## TACSTD2 Tumor-associated calcium signal transducer 2, Sus scrofa [F1S7A4]

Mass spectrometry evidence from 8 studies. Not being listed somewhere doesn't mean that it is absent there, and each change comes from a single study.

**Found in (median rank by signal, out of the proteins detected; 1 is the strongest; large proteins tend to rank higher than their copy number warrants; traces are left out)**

• pancreatic ductal organoids; rank 600 of 8300 (1 study)
• endometrium; rank 890 of 5100 (1 study)
• bladder urothelium; rank 320 of 490 (1 study)
• IPEC-J2 cells (Sus scrofa with Salmonella enterica); rank 860 of 2100 (1 study)
• IPEC-J2 cells; rank 880 of 2000 (1 study)
• anterior pituitary cells; rank 2000 of 6400 (1 study)
• vocal fold; rank 1000 of 1600 (1 study)
• lung; rank 2100 of 4600 (1 study)
• lung; rank 3000 of 6100 (1 study)